**Endogenous peptides in exudate from fresh pork loin (Sus scrofa domesticus)**

Exudate, or drip, is the fluid released from cut meat. It was collected as longissimus lumborum steaks from crossbred, castrated male pigs, 24 hours after slaughter, were cut. The fluid was passed through a 10 kDa filter, and the naturally occurring peptides were analysed without any enzyme digestion. Each peptide was then assigned to the pig protein it came from.

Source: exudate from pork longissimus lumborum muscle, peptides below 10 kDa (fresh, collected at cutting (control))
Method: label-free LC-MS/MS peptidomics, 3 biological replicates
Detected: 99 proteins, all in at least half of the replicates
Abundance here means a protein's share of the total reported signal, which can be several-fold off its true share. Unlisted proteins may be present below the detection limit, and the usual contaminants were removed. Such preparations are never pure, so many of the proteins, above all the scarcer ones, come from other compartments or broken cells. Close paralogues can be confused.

{"Rank": 1, "Gene": "TNNT3", "Protein": "Troponin T, fast skeletal muscle", "Share (%)": 31, "Detected in": "3/3"}
{"Rank": 2, "Gene": "LDB3", "Protein": "Uncharacterized protein", "Share (%)": 22, "Detected in": "3/3"}
{"Rank": 3, "Gene": "NEB", "Protein": "Nebulin", "Share (%)": 15, "Detected in": "3/3"}
{"Rank": 4, "Gene": "GAPDH", "Protein": "Glyceraldehyde-3-phosphate dehydrogenase", "Share (%)": 7.1, "Detected in": "3/3"}
{"Rank": 5, "Gene": "AMPD1", "Protein": "AMP deaminase", "Share (%)": 4.2, "Detected in": "3/3"}
{"Rank": 6, "Gene": "CKM", "Protein": "Creatine kinase M-type", "Share (%)": 2, "Detected in": "3/3"}
{"Rank": 7, "Gene": "MB", "Protein": "Myoglobin", "Share (%)": 1.6, "Detected in": "3/3"}
{"Rank": 8, "Gene": "MYH4", "Protein": "Myosin-4", "Share (%)": 1.6, "Detected in": "3/3"}
{"Rank": 9, "Gene": "PKM", "Protein": "Multifunctional fusion protein", "Share (%)": 1.4, "Detected in": "3/3"}
{"Rank": 10, "Gene": "ACTA1", "Protein": "Actin, alpha skeletal muscle", "Share (%)": 1.1, "Detected in": "3/3"}
{"Rank": 11, "Gene": "A0A286ZIE2", "Protein": "Uncharacterized protein", "Share (%)": 1, "Detected in": "3/3"}
{"Rank": 12, "Gene": "PPP1R1A", "Protein": "Protein phosphatase 1 regulatory inhibitor subunit 1A", "Share (%)": 0.85, "Detected in": "3/3"}
{"Rank": 13, "Gene": "MYOZ3", "Protein": "Myozenin 3", "Share (%)": 0.82, "Detected in": "3/3"}
{"Rank": 14, "Gene": "GYG1", "Protein": "Glycogenin 1", "Share (%)": 0.79, "Detected in": "3/3"}
{"Rank": 15, "Gene": "DES", "Protein": "Desmin", "Share (%)": 0.79, "Detected in": "3/3"}
{"Rank": 16, "Gene": "TNNI2", "Protein": "Troponin I2, fast skeletal type", "Share (%)": 0.68, "Detected in": "3/3"}
{"Rank": 17, "Gene": "PDLIM7", "Protein": "PDZ and LIM domain 7", "Share (%)": 0.61, "Detected in": "3/3"}
{"Rank": 18, "Gene": "SYNPO2", "Protein": "Synaptopodin 2", "Share (%)": 0.53, "Detected in": "3/3"}
{"Rank": 19, "Gene": "PGAM2", "Protein": "Phosphoglycerate mutase", "Share (%)": 0.5, "Detected in": "3/3"}
{"Rank": 20, "Gene": "PDLIM3", "Protein": "PDZ and LIM domain protein 3", "Share (%)": 0.48, "Detected in": "3/3"}
{"Rank": 21, "Gene": "ENO3", "Protein": "2-phospho-D-glycerate hydro-lyase", "Share (%)": 0.45, "Detected in": "3/3"}
{"Rank": 22, "Gene": "PDLIM5", "Protein": "PDZ and LIM domain 5", "Share (%)": 0.44, "Detected in": "3/3"}
{"Rank": 23, "Gene": "GPI", "Protein": "Glucose-6-phosphate isomerase", "Share (%)": 0.43, "Detected in": "3/3"}
{"Rank": 24, "Gene": "CMYA5", "Protein": "Cardiomyopathy associated 5", "Share (%)": 0.43, "Detected in": "3/3"}
{"Rank": 25, "Gene": "CACNA1S", "Protein": "Voltage-dependent L-type calcium channel subunit alpha", "Share (%)": 0.42, "Detected in": "3/3"}
{"Rank": 26, "Gene": "EEF1A2", "Protein": "Eukaryotic translation elongation factor 1 alpha 2", "Share (%)": 0.38, "Detected in": "3/3"}
{"Rank": 27, "Gene": "PGK1", "Protein": "Phosphoglycerate kinase 1", "Share (%)": 0.38, "Detected in": "3/3"}
{"Rank": 28, "Gene": "PYGM", "Protein": "Alpha-1,4 glucan phosphorylase", "Share (%)": 0.29, "Detected in": "3/3"}
{"Rank": 29, "Gene": "TCAP", "Protein": "Telethonin", "Share (%)": 0.28, "Detected in": "3/3"}
{"Rank": 30, "Gene": "SYNPO2L", "Protein": "Synaptopodin 2 like", "Share (%)": 0.22, "Detected in": "3/3"}
{"Rank": 31, "Gene": "MYOM1", "Protein": "Myomesin 1", "Share (%)": 0.18, "Detected in": "3/3"}
{"Rank": 32, "Gene": "ALDOA", "Protein": "Fructose-bisphosphate aldolase", "Share (%)": 0.18, "Detected in": "3/3"}
{"Rank": 33, "Gene": "AHNAK", "Protein": "AHNAK nucleoprotein", "Share (%)": 0.15, "Detected in": "3/3"}
{"Rank": 34, "Gene": "MYBPC2", "Protein": "Myosin binding protein C2", "Share (%)": 0.12, "Detected in": "3/3"}
{"Rank": 35, "Gene": "AK1", "Protein": "Adenylate kinase isoenzyme 1", "Share (%)": 0.12, "Detected in": "3/3"}
{"Rank": 36, "Gene": "TPI1", "Protein": "Triosephosphate isomerase", "Share (%)": 0.11, "Detected in": "3/3"}
{"Rank": 37, "Gene": "PPP1R3A", "Protein": "Protein phosphatase 1 regulatory subunit 3A", "Share (%)": 0.092, "Detected in": "3/3"}
{"Rank": 38, "Gene": "SYNPO", "Protein": "Synaptopodin", "Share (%)": 0.08, "Detected in": "3/3"}
{"Rank": 39, "Gene": "NDUFA4", "Protein": "Cytochrome c oxidase subunit NDUFA4", "Share (%)": 0.073, "Detected in": "3/3"}
{"Rank": 40, "Gene": "MAP4", "Protein": "Microtubule-associated protein", "Share (%)": 0.071, "Detected in": "3/3"}
{"Rank": 41, "Gene": "ACTB", "Protein": "Actin, cytoplasmic 1", "Share (%)": 0.069, "Detected in": "3/3"}
{"Rank": 42, "Gene": "HMGN3", "Protein": "High mobility group nucleosome-binding domain-containing protein 3", "Share (%)": 0.068, "Detected in": "3/3"}
{"Rank": 43, "Gene": "JPH1", "Protein": "Junctophilin", "Share (%)": 0.066, "Detected in": "3/3"}
{"Rank": 44, "Gene": "MYLPF", "Protein": "Myosin light chain, phosphorylatable, fast skeletal muscle", "Share (%)": 0.066, "Detected in": "3/3"}
{"Rank": 45, "Gene": "MYOT", "Protein": "Uncharacterized protein", "Share (%)": 0.065, "Detected in": "3/3"}
{"Rank": 46, "Gene": "HBA", "Protein": "Hemoglobin subunit alpha", "Share (%)": 0.06, "Detected in": "3/3"}
{"Rank": 47, "Gene": "STBD1", "Protein": "CBM20 domain-containing protein", "Share (%)": 0.06, "Detected in": "3/3"}
{"Rank": 48, "Gene": "RYR1", "Protein": "Ryanodine receptor 1", "Share (%)": 0.059, "Detected in": "3/3"}
{"Rank": 49, "Gene": "HDGF", "Protein": "Heparin binding growth factor", "Share (%)": 0.054, "Detected in": "3/3"}
{"Rank": 50, "Gene": "HSPB6", "Protein": "Heat shock protein family B (small) member 6", "Share (%)": 0.051, "Detected in": "3/3"}
{"Rank": 51, "Gene": "CA3", "Protein": "Carbonic anhydrase 3", "Share (%)": 0.045, "Detected in": "3/3"}
{"Rank": 52, "Gene": "LDHA", "Protein": "L-lactate dehydrogenase A chain", "Share (%)": 0.041, "Detected in": "2/3"}
{"Rank": 53, "Gene": "SNX2", "Protein": "Sorting nexin-2", "Share (%)": 0.041, "Detected in": "3/3"}
{"Rank": 54, "Gene": "HSPB1", "Protein": "Heat shock protein beta-1", "Share (%)": 0.04, "Detected in": "3/3"}
{"Rank": 55, "Gene": "PPP1R2", "Protein": "Uncharacterized protein", "Share (%)": 0.038, "Detected in": "3/3"}
{"Rank": 56, "Gene": "EEF1A1", "Protein": "Elongation factor 1-alpha", "Share (%)": 0.037, "Detected in": "3/3"}
{"Rank": 57, "Gene": "SERBP1", "Protein": "SERPINE1 mRNA binding protein 1", "Share (%)": 0.036, "Detected in": "3/3"}
{"Rank": 58, "Gene": "MAPT", "Protein": "Microtubule-associated protein", "Share (%)": 0.035, "Detected in": "3/3"}
{"Rank": 59, "Gene": "TNNI1", "Protein": "Troponin I", "Share (%)": 0.034, "Detected in": "3/3"}
{"Rank": 60, "Gene": "MYLK2", "Protein": "Myosin light chain kinase 2, skeletal/cardiac muscle", "Share (%)": 0.033, "Detected in": "3/3"}
{"Rank": 61, "Gene": "MYOM2", "Protein": "Uncharacterized protein", "Share (%)": 0.029, "Detected in": "3/3"}
{"Rank": 62, "Gene": "NES", "Protein": "Nestin", "Share (%)": 0.029, "Detected in": "3/3"}
{"Rank": 63, "Gene": "PBXIP1", "Protein": "Pre-B-cell leukemia transcription factor-interacting protein 1 isoform 1", "Share (%)": 0.027, "Detected in": "3/3"}
{"Rank": 64, "Gene": "PGM1", "Protein": "Phosphoglucomutase 1", "Share (%)": 0.026, "Detected in": "2/3"}
{"Rank": 65, "Gene": "EIF4G1", "Protein": "Eukaryotic translation initiation factor 4 gamma 1", "Share (%)": 0.026, "Detected in": "3/3"}
{"Rank": 66, "Gene": "EIF3G", "Protein": "Eukaryotic translation initiation factor 3 subunit G", "Share (%)": 0.021, "Detected in": "3/3"}
{"Rank": 67, "Gene": "CAVIN4", "Protein": "Muscle-restricted coiled-coil protein", "Share (%)": 0.02, "Detected in": "3/3"}
{"Rank": 68, "Gene": "MYL1", "Protein": "Myosin light chain 1", "Share (%)": 0.02, "Detected in": "3/3"}
{"Rank": 69, "Gene": "SMYD1", "Protein": "SET and MYND domain containing 1", "Share (%)": 0.02, "Detected in": "3/3"}
{"Rank": 70, "Gene": "EIF1", "Protein": "Eukaryotic translation initiation factor 1", "Share (%)": 0.02, "Detected in": "3/3"}
{"Rank": 71, "Gene": "TPM1", "Protein": "Tropomyosin alpha-1 chain", "Share (%)": 0.019, "Detected in": "3/3"}
{"Rank": 72, "Gene": "PCBP1", "Protein": "Uncharacterized protein", "Share (%)": 0.019, "Detected in": "3/3"}
{"Rank": 73, "Gene": "PLIN4", "Protein": "Perilipin 4", "Share (%)": 0.018, "Detected in": "2/3"}
{"Rank": 74, "Gene": "APOA1", "Protein": "Apolipoprotein A-I", "Share (%)": 0.017, "Detected in": "3/3"}
{"Rank": 75, "Gene": "FHOD1", "Protein": "Formin homology 2 domain containing 1", "Share (%)": 0.016, "Detected in": "3/3"}
{"Rank": 76, "Gene": "MYPN", "Protein": "Uncharacterized protein", "Share (%)": 0.016, "Detected in": "3/3"}
{"Rank": 77, "Gene": "JPT1", "Protein": "Jupiter microtubule associated homolog 1", "Share (%)": 0.015, "Detected in": "3/3"}
{"Rank": 78, "Gene": "HBB/HBE1", "Protein": "Hemoglobin subunit beta", "Share (%)": 0.014, "Detected in": "2/3"}
{"Rank": 79, "Gene": "PCMT1", "Protein": "Protein-L-isoaspartate(D-aspartate) O-methyltransferase", "Share (%)": 0.014, "Detected in": "3/3"}
{"Rank": 80, "Gene": "TNNT1", "Protein": "Troponin T, slow skeletal muscle", "Share (%)": 0.013, "Detected in": "3/3"}
{"Rank": 81, "Gene": "LOC100156325", "Protein": "SERPIN domain-containing protein", "Share (%)": 0.013, "Detected in": "3/3"}
{"Rank": 82, "Gene": "JPH2", "Protein": "Uncharacterized protein", "Share (%)": 0.012, "Detected in": "3/3"}
{"Rank": 83, "Gene": "PRRC2A", "Protein": "Proline rich coiled-coil 2A", "Share (%)": 0.011, "Detected in": "3/3"}
{"Rank": 84, "Gene": "PLEC", "Protein": "Plectin", "Share (%)": 0.011, "Detected in": "3/3"}
{"Rank": 85, "Gene": "UBFD1", "Protein": "Ubiquitin family domain containing 1", "Share (%)": 0.01, "Detected in": "3/3"}
{"Rank": 86, "Gene": "HSP90AA1", "Protein": "Heat shock protein HSP 90-alpha", "Share (%)": 0.009, "Detected in": "3/3"}
{"Rank": 87, "Gene": "A0A287B262", "Protein": "HMA domain-containing protein", "Share (%)": 0.0089, "Detected in": "3/3"}
{"Rank": 88, "Gene": "NACA", "Protein": "Uncharacterized protein", "Share (%)": 0.0083, "Detected in": "2/3"}
{"Rank": 89, "Gene": "PPIA", "Protein": "Peptidyl-prolyl cis-trans isomerase A", "Share (%)": 0.008, "Detected in": "3/3"}
{"Rank": 90, "Gene": "ENO1", "Protein": "2-phospho-D-glycerate hydro-lyase", "Share (%)": 0.0077, "Detected in": "3/3"}
{"Rank": 91, "Gene": "MYOZ1", "Protein": "Myozenin-1", "Share (%)": 0.0065, "Detected in": "2/3"}
{"Rank": 92, "Gene": "MLIP", "Protein": "Muscular LMNA interacting protein", "Share (%)": 0.006, "Detected in": "2/3"}
{"Rank": 93, "Gene": "MYH7", "Protein": "Myosin-7", "Share (%)": 0.0057, "Detected in": "3/3"}
{"Rank": 94, "Gene": "PHKG1", "Protein": "Phosphorylase kinase", "Share (%)": 0.0039, "Detected in": "3/3"}
{"Rank": 95, "Gene": "PARK7", "Protein": "Maillard deglycase", "Share (%)": 0.0036, "Detected in": "2/3"}
{"Rank": 96, "Gene": "MYOZ2", "Protein": "Calsarcin 1", "Share (%)": 0.0027, "Detected in": "2/3"}
{"Rank": 97, "Gene": "SVIL", "Protein": "Supervillin", "Share (%)": 0.0022, "Detected in": "3/3"}
{"Rank": 98, "Gene": "NDRG2", "Protein": "Protein NDRG2", "Share (%)": 0.0016, "Detected in": "2/3"}
{"Rank": 99, "Gene": "DDX1", "Protein": "ATP-dependent RNA helicase DDX1", "Share (%)": 0.00064, "Detected in": "2/3"}

Fragments of fast-twitch sarcomere and Z-disc proteins (troponin T3, LDB3, nebulin) and of energy-metabolism enzymes such as GAPDH, AMP deaminase and creatine kinase rank highest. The values are each protein's share of the total peptide signal in the drip, not how much of the protein the muscle contains. Hemoglobin fragments are present at low levels, as expected for meat that retains some blood.